Solanum lycopersicum LOC101244534 (PCI domain-containing protein) [A0A3Q7EUS0]

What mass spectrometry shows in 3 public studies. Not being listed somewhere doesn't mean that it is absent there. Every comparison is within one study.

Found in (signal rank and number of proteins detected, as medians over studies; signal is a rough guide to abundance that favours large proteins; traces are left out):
stamen — rank 470 of 2100 (1 study)
leaf — rank 1100 of 2100 (1 study)

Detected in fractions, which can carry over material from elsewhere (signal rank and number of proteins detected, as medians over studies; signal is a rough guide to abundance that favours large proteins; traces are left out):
phloem exudate — rank 540 of 1900 (1 study)